**Equus caballus RPL15 Ribosomal protein L15**

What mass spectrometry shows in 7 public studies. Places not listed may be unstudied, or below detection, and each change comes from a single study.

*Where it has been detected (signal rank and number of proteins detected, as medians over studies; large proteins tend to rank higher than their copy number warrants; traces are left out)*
articular cartilage [rank 300 of 3000 (1 study)]
right ventricle [rank 550 of 4600 (1 study)]
endometrium [rank 390 of 2000 (1 study)]
dental pulp [rank 340 of 880 (1 study)]
left atrium [rank 910 of 3800 (2 studies, 660 to 1200)]
right atrium [rank 1000 of 3900 (2 studies, 610 to 1400)]
left ventricle [rank 1000 of 3600 (2 studies, 500 to 1500)]
deep digital flexor tendon [rank 1600 of 3900 (1 study)]
myofibroblasts [rank 1500 of 3200 (1 study)]
common digital extensor tendon [rank 1800 of 3800 (1 study)]
superficial digital flexor tendon [rank 2000 of 4600 (1 study)]